trpp-4 – TRansport Protein Particle in Caenorhabditis elegans

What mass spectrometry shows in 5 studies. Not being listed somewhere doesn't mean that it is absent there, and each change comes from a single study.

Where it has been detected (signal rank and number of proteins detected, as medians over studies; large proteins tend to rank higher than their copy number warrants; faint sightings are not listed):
* young adult [no. 2200 of 5400 (1 study)]
* whole animal [no. 3300 of 5200 (2 studies, 3000 to 3600)]
* whole organism [no. 3400 of 5300 (1 study)]

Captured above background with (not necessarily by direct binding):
* Sip1 pull-down vs pre-immune serum control, at 37 °C [antiserum co-immunoprecipitations from lysate of mixed-stage Caenorhabditis elegans worms]: 2.5-fold (n=3)
* Hsp16.2 pull-down vs pre-immune serum control, at 37 °C [antiserum co-immunoprecipitations from lysate of mixed-stage Caenorhabditis elegans worms]: 3.5-fold (n=3)